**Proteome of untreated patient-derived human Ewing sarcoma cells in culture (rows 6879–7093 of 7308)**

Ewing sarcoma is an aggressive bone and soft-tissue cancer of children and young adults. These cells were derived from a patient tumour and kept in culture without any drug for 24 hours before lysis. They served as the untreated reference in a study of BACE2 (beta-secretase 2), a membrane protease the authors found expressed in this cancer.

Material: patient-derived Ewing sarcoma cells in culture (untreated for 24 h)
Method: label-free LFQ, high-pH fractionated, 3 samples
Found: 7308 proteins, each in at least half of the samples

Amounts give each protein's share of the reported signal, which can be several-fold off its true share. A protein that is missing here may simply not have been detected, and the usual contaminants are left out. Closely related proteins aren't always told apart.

| rank | gene | description | share (ppm) |
| --- | --- | --- | --- |
| 6879 | MPLKIP | M-phase-specific PLK1-interacting protein | 1.1 |
| 6880 | RNF34 | E3 ubiquitin-protein ligase RNF34 | 1.1 |
| 6881 | LYSMD3 | LysM and putative peptidoglycan-binding domain-containing protein 3 | 1.1 |
| 6882 | MAPK7 | Mitogen-activated protein kinase 7 | 1.1 |
| 6883 | MEX3A | RNA-binding protein MEX3A | 1.1 |
| 6884 | MYSM1 | Deubiquitinase MYSM1 | 1.1 |
| 6885 | DCUN1D4 | DCN1-like protein 4 | 1 |
| 6886 | CRELD1 | Protein disulfide isomerase CRELD1 | 1 |
| 6887 | CCDC14 | Coiled-coil domain-containing protein 14 | 1 |
| 6888 | PBX2 | Pre-B-cell leukemia transcription factor 2 | 1 |
| 6889 | L3MBTL2 | Lethal(3)malignant brain tumor-like protein 2 | 1 |
| 6890 | BCL2L2 | Bcl-2-like protein 2 | 1 |
| 6891 | SLC41A1 | Solute carrier family 41 member 1 | 1 |
| 6892 | SPHK2 | Sphingosine kinase 2 | 1 |
| 6893 | CYTH2 | Cytohesin-2 | 1 |
| 6894 | ZER1 | Protein zer-1 homolog | 1 |
| 6895 | PIAS3 | E3 SUMO-protein ligase PIAS3 | 1 |
| 6896 | HAUS8 | HAUS augmin-like complex subunit 8 | 1 |
| 6897 | OFD1 | Centriole and centriolar satellite protein OFD1 | 1 |
| 6898 | RTL8A | Retrotransposon Gag-like protein 8A | 1 |
| 6899 | RGPD1/RGPD2 | RANBP2-like and GRIP domain-containing protein 1 | 1 |
| 6900 | CMC4 | Cx9C motif-containing protein 4 | 1 |
| 6901 | GALNT4 | Polypeptide N-acetylgalactosaminyltransferase 4 | 1 |
| 6902 | TAF1 | Transcription initiation factor TFIID subunit 1 | 1 |
| 6903 | CMTM6 | CKLF-like MARVEL transmembrane domain-containing protein 6 | 1 |
| 6904 | C14orf119 | Uncharacterized protein C14orf119 | 1 |
| 6905 | NDUFC1 | NADH dehydrogenase [ubiquinone] 1 subunit C1, mitochondrial | 1 |
| 6906 | RAB38 | Ras-related protein Rab-38 | 1 |
| 6907 | RAB11FIP5 | Rab11 family-interacting protein 5 | 1 |
| 6908 | ANPEP | Aminopeptidase N | 1 |
| 6909 | CBX6 | Chromobox protein homolog 6 | 1 |
| 6910 | TTF1 | Transcription termination factor 1 | 1 |
| 6911 | TADA3 | Transcriptional adapter 3 | 1 |
| 6912 | MTFR1 | Mitochondrial fission regulator 1 | 1 |
| 6913 | FEM1C | Protein fem-1 homolog C | 1 |
| 6914 | HPS3 | BLOC-2 complex member HPS3 | 1 |
| 6915 | HACD2 | Very-long-chain (3R)-3-hydroxyacyl-CoA dehydratase 2 | 1 |
| 6916 | GGNBP2 | Gametogenetin-binding protein 2 | 1 |
| 6917 | PUS10 | tRNA pseudouridine synthase Pus10 | 1 |
| 6918 | E2F3 | Transcription factor E2F3 | 1 |
| 6919 | PYGO2 | Pygopus homolog 2 | 1 |
| 6920 | SENP2 | Sentrin-specific protease 2 | 1 |
| 6921 | ZHX1 | Zinc fingers and homeoboxes protein 1 | 1 |
| 6922 | FBXO44 | F-box protein 44 | 0.99 |
| 6923 | MIER3 | Mesoderm induction early response protein 3 | 0.99 |
| 6924 | NUS1 | Dehydrodolichyl diphosphate synthase complex subunit NUS1 | 0.99 |
| 6925 | TAB2 | TGF-beta-activated kinase 1 and MAP3K7-binding protein 2 | 0.99 |
| 6926 | WDR37 | WD repeat-containing protein 37 | 0.99 |
| 6927 | PCDH11X/PCDH11Y | Protocadherin-11 X-linked | 0.98 |
| 6928 | MED11 | Mediator of RNA polymerase II transcription subunit 11 | 0.98 |
| 6929 | MEGF9 | Multiple epidermal growth factor-like domains protein 9 | 0.98 |
| 6930 | FASTKD1 | FAST kinase domain-containing protein 1, mitochondrial | 0.98 |
| 6931 | AP1S2 | AP-1 complex subunit sigma-2 | 0.98 |
| 6932 | TSTD2 | Thiosulfate sulfurtransferase/rhodanese-like domain-containing protein 2 | 0.97 |
| 6933 | IFT43 | Intraflagellar transport protein 43 homolog | 0.97 |
| 6934 | SLC22A5 | Organic cation/carnitine transporter 2 | 0.97 |
| 6935 | TENT2 | Poly(A) RNA polymerase GLD2 | 0.97 |
| 6936 | GSE1 | Genetic suppressor element 1 | 0.97 |
| 6937 | APH1A | Gamma-secretase subunit APH-1A | 0.97 |
| 6938 | COQ3 | Ubiquinone biosynthesis O-methyltransferase, mitochondrial | 0.97 |
| 6939 | LIN7B | Protein lin-7 homolog B | 0.96 |
| 6940 | TADA1 | Transcriptional adapter 1 | 0.96 |
| 6941 | LTBP4 | Latent-transforming growth factor beta-binding protein 4 | 0.96 |
| 6942 | SUPT7L | STAGA complex 65 subunit gamma | 0.96 |
| 6943 | ALX4 | Homeobox protein aristaless-like 4 | 0.95 |
| 6944 | SYNM | Synemin | 0.95 |
| 6945 | CDK14 | Cyclin-dependent kinase 14 | 0.95 |
| 6946 | PKIB | cAMP-dependent protein kinase inhibitor beta | 0.95 |
| 6947 | ERO1B | ERO1-like protein beta | 0.95 |
| 6948 | AEBP2 | Zinc finger protein AEBP2 | 0.95 |
| 6949 | DNAAF2 | Protein kintoun | 0.94 |
| 6950 | RAD54B | DNA repair and recombination protein RAD54B | 0.94 |
| 6951 | BMP2K | BMP-2-inducible protein kinase | 0.93 |
| 6952 | ATAD2B | ATPase family AAA domain-containing protein 2B | 0.93 |
| 6953 | CARD19 | Caspase recruitment domain-containing protein 19 | 0.93 |
| 6954 | CCNY | Cyclin-Y | 0.93 |
| 6955 | MAPDA | N6-Methyl-AMP deaminase | 0.92 |
| 6956 | TMEM50A | Transmembrane protein 50A | 0.92 |
| 6957 | KCTD9 | BTB/POZ domain-containing protein KCTD9 | 0.92 |
| 6958 | GPC6 | Glypican-6 | 0.92 |
| 6959 | MAF1 | Repressor of RNA polymerase III transcription MAF1 homolog | 0.92 |
| 6960 | DLC1 | Rho GTPase-activating protein 7 | 0.91 |
| 6961 | EBAG9 | Receptor-binding cancer antigen expressed on SiSo cells | 0.91 |
| 6962 | CCDC186 | Coiled-coil domain-containing protein 186 | 0.91 |
| 6963 | TLE2 | Transducin-like enhancer protein 2 | 0.91 |
| 6964 | LZTS2 | Leucine zipper putative tumor suppressor 2 | 0.91 |
| 6965 | VPS13B | Intermembrane lipid transfer protein VPS13B | 0.91 |
| 6966 | SCGN | Secretagogin | 0.91 |
| 6967 | C18orf21 | UPF0711 protein C18orf21 | 0.9 |
| 6968 | C15orf40 | UPF0235 protein C15orf40 | 0.9 |
| 6969 | MEA1 | Male-enhanced antigen 1 | 0.9 |
| 6970 | DPF3 | Zinc finger protein DPF3 | 0.9 |
| 6971 | NCKAP5 | Nck-associated protein 5 | 0.89 |
| 6972 | SNX13 | Sorting nexin-13 | 0.89 |
| 6973 | ZZEF1 | Zinc finger ZZ-type and EF-hand domain-containing protein 1 | 0.88 |
| 6974 | FUNDC1 | FUN14 domain-containing protein 1 | 0.87 |
| 6975 | VRK3 | Serine/threonine-protein kinase VRK3 | 0.87 |
| 6976 | CABLES1 | CDK5 and ABL1 enzyme substrate 1 | 0.87 |
| 6977 | SLC25A32 | Solute carrier family 25 member 32 | 0.87 |
| 6978 | MACIR | Macrophage immunometabolism regulator | 0.87 |
| 6979 | RSAD2 | S-adenosylmethionine-dependent nucleotide dehydratase RSAD2 | 0.87 |
| 6980 | FRMD8 | FERM domain-containing protein 8 | 0.86 |
| 6981 | GPAT3 | Glycerol-3-phosphate acyltransferase 3 | 0.86 |
| 6982 | BTN3A2 | Butyrophilin subfamily 3 member A2 | 0.86 |
| 6983 | INO80B | INO80 complex subunit B | 0.85 |
| 6984 | MARS2 | Methionine--tRNA ligase, mitochondrial | 0.85 |
| 6985 | MARCHF1 | E3 ubiquitin-protein ligase MARCHF1 | 0.85 |
| 6986 | BTBD2 | BTB/POZ domain-containing protein 2 | 0.85 |
| 6987 | TMBIM1 | Protein lifeguard 3 | 0.85 |
| 6988 | SLC6A8 | Sodium- and chloride-dependent creatine transporter 1 | 0.84 |
| 6989 | SECISBP2 | Selenocysteine insertion sequence-binding protein 2 | 0.84 |
| 6990 | PBX1 | Pre-B-cell leukemia transcription factor 1 | 0.84 |
| 6991 | ARFGEF3 | Brefeldin A-inhibited guanine nucleotide-exchange protein 3 | 0.83 |
| 6992 | XG | Glycoprotein Xg | 0.83 |
| 6993 | RASSF8 | Ras association domain-containing protein 8 | 0.83 |
| 6994 | PKIG | cAMP-dependent protein kinase inhibitor gamma | 0.83 |
| 6995 | ACD | Adrenocortical dysplasia protein homolog | 0.83 |
| 6996 | PATZ1 | POZ-, AT hook-, and zinc finger-containing protein 1 | 0.83 |
| 6997 | OXR1 | Oxidation resistance protein 1 | 0.83 |
| 6998 | SLITRK3 | SLIT and NTRK-like protein 3 | 0.83 |
| 6999 | ZNF184 | Zinc finger protein 184 | 0.83 |
| 7000 | PRPF18 | Pre-mRNA-splicing factor 18 | 0.83 |
| 7001 | TCEAL1 | Transcription elongation factor A protein-like 1 | 0.82 |
| 7002 | MSANTD2 | Myb/SANT-like DNA-binding domain-containing protein 2 | 0.82 |
| 7003 | ZNF706 | Zinc finger protein 706 | 0.82 |
| 7004 | MFSD14A | Hippocampus abundant transcript 1 protein | 0.82 |
| 7005 | MCM8 | DNA helicase MCM8 | 0.82 |
| 7006 | MYC | Myc proto-oncogene protein | 0.82 |
| 7007 | ELK1 | ETS domain-containing protein Elk-1 | 0.82 |
| 7008 | SLC35E2B | Solute carrier family 35 member E2B | 0.82 |
| 7009 | FERRY3 | Ferry endosomal RAB5 effector complex subunit 3 | 0.81 |
| 7010 | DVL1/DVL1P1 | Segment polarity protein dishevelled homolog DVL-1 | 0.81 |
| 7011 | CENPQ | Centromere protein Q | 0.81 |
| 7012 | FBXL17 | F-box/LRR-repeat protein 17 | 0.8 |
| 7013 | RNF19B | E3 ubiquitin-protein ligase RNF19B | 0.8 |
| 7014 | PCSK1N | ProSAAS | 0.8 |
| 7015 | PPFIA2 | Liprin-alpha-2 | 0.8 |
| 7016 | SLC7A8 | Large neutral amino acids transporter small subunit 2 | 0.8 |
| 7017 | C9orf72 | Guanine nucleotide exchange factor C9orf72 | 0.8 |
| 7018 | HOMEZ | Homeobox and leucine zipper protein Homez | 0.79 |
| 7019 | DOCK6 | Dedicator of cytokinesis protein 6 | 0.79 |
| 7020 | SUPT3H | Transcription initiation protein SPT3 homolog | 0.79 |
| 7021 | STK11 | Serine/threonine-protein kinase STK11 | 0.79 |
| 7022 | WHAMM | WASP homolog-associated protein with actin, membranes and microtubules | 0.79 |
| 7023 | RAD51D | DNA repair protein RAD51 homolog 4 | 0.79 |
| 7024 | FIRRM | FIGNL1-interacting regulator of recombination and mitosis | 0.79 |
| 7025 | CCNL2 | Cyclin-L2 | 0.78 |
| 7026 | LRCH4 | Leucine-rich repeat and calponin homology domain-containing protein 4 | 0.78 |
| 7027 | ODAD4 | Outer dynein arm-docking complex subunit 4 | 0.78 |
| 7028 | RAD51B | DNA repair protein RAD51 homolog 2 | 0.77 |
| 7029 | DGUOK | Deoxyguanosine kinase, mitochondrial | 0.77 |
| 7030 | TNS1 | Tensin-1 | 0.77 |
| 7031 | UBE2E3 | Ubiquitin-conjugating enzyme E2 E3 | 0.77 |
| 7032 | NRN1 | Neuritin | 0.76 |
| 7033 | PHF20 | PHD finger protein 20 | 0.75 |
| 7034 | PIGO | GPI ethanolamine phosphate transferase 3, catalytic subunit | 0.75 |
| 7035 | BRCA1 | Breast cancer type 1 susceptibility protein | 0.75 |
| 7036 | HERPUD1 | Homocysteine-responsive endoplasmic reticulum-resident ubiquitin-like domain member 1 protein | 0.75 |
| 7037 | LTO1 | Protein LTO1 homolog | 0.75 |
| 7038 | MVB12B | Multivesicular body subunit 12B | 0.74 |
| 7039 | CDKN1A | Cyclin-dependent kinase inhibitor 1 | 0.74 |
| 7040 | HEXD | Hexosaminidase D | 0.74 |
| 7041 | PSRC1 | Proline/serine-rich coiled-coil protein 1 | 0.74 |
| 7042 | ZFP1 | Zinc finger protein 1 homolog | 0.74 |
| 7043 | WASHC2C | WASH complex subunit 2C | 0.73 |
| 7044 | COL4A1 | Collagen alpha-1(IV) chain | 0.73 |
| 7045 | EEF1A2 | Elongation factor 1-alpha 2 | 0.73 |
| 7046 | TRIM58 | E3 ubiquitin-protein ligase TRIM58 | 0.73 |
| 7047 | RXYLT1 | Ribitol-5-phosphate xylosyltransferase 1 | 0.73 |
| 7048 | TNFRSF11A | Tumor necrosis factor receptor superfamily member 11A | 0.73 |
| 7049 | ITPKA | Inositol-trisphosphate 3-kinase A | 0.72 |
| 7050 | AZI2 | 5-azacytidine-induced protein 2 | 0.72 |
| 7051 | MBIP | MAP3K12-binding inhibitory protein 1 | 0.72 |
| 7052 | C2orf76 | UPF0538 protein C2orf76 | 0.72 |
| 7053 | LRP3 | Low-density lipoprotein receptor-related protein 3 | 0.72 |
| 7054 | BMP1 | Bone morphogenetic protein 1 | 0.72 |
| 7055 | CGREF1 | Cell growth regulator with EF hand domain protein 1 | 0.72 |
| 7056 | CENPU | Centromere protein U | 0.72 |
| 7057 | POU2F1/POU2F3 | POU domain, class 2, transcription factor 1 | 0.71 |
| 7058 | CAMKK1 | Calcium/calmodulin-dependent protein kinase kinase 1 | 0.71 |
| 7059 | PANK3 | Pantothenate kinase 3 | 0.71 |
| 7060 | ETV3 | ETS translocation variant 3 | 0.71 |
| 7061 | LEPROT | Leptin receptor gene-related protein | 0.71 |
| 7062 | NLRP2 | NACHT, LRR and PYD domains-containing protein 2 | 0.71 |
| 7063 | ANKRD11 | Ankyrin repeat domain-containing protein 11 | 0.71 |
| 7064 | PLEKHA1 | Pleckstrin homology domain-containing family A member 1 | 0.71 |
| 7065 | ETV5 | ETS translocation variant 5 | 0.7 |
| 7066 | UMAD1 | UBAP1-MVB12-associated (UMA)-domain containing protein 1 | 0.7 |
| 7067 | POLR3H | DNA-directed RNA polymerase III subunit RPC8 | 0.7 |
| 7068 | YIPF1 | Protein YIPF1 | 0.7 |
| 7069 | DUSP6 | Dual specificity protein phosphatase 6 | 0.7 |
| 7070 | SLC25A46 | Mitochondrial outer membrane protein SLC25A46 | 0.7 |
| 7071 | ZNF800 | Zinc finger protein 800 | 0.69 |
| 7072 | DGKG | Diacylglycerol kinase gamma | 0.69 |
| 7073 | PET100 | Protein PET100 homolog, mitochondrial | 0.68 |
| 7074 | ID3 | DNA-binding protein inhibitor ID-3 | 0.68 |
| 7075 | KCTD18 | BTB/POZ domain-containing protein KCTD18 | 0.67 |
| 7076 | FBXW8 | F-box/WD repeat-containing protein 8 | 0.67 |
| 7077 | MFSD11 | UNC93-like protein MFSD11 | 0.67 |
| 7078 | PPP2R3C | Serine/threonine-protein phosphatase 2A regulatory subunit B'' subunit gamma | 0.67 |
| 7079 | IRF9 | Interferon regulatory factor 9 | 0.67 |
| 7080 | LAMA3 | Laminin subunit alpha-3 | 0.67 |
| 7081 | SLCO5A1 | Solute carrier organic anion transporter family member 5A1 | 0.66 |
| 7082 | ATXN1L | Ataxin-1-like | 0.66 |
| 7083 | ZSWIM6 | Zinc finger SWIM domain-containing protein 6 | 0.66 |
| 7084 | ZCCHC7 | Zinc finger CCHC domain-containing protein 7 | 0.65 |
| 7085 | PDCD7 | Programmed cell death protein 7 | 0.65 |
| 7086 | RNF7 | RING-box protein 2 | 0.65 |
| 7087 | SOS2 | Son of sevenless homolog 2 | 0.65 |
| 7088 | PUS7L | Pseudouridylate synthase PUS7L | 0.65 |
| 7089 | MON1A | Vacuolar fusion protein MON1 homolog A | 0.65 |
| 7090 | RNF24 | RING finger protein 24 | 0.65 |
| 7091 | PALD1 | Paladin | 0.64 |
| 7092 | LRFN2 | Leucine-rich repeat and fibronectin type-III domain-containing protein 2 | 0.64 |
| 7093 | GPBP1L1 | Vasculin-like protein 1 | 0.64 |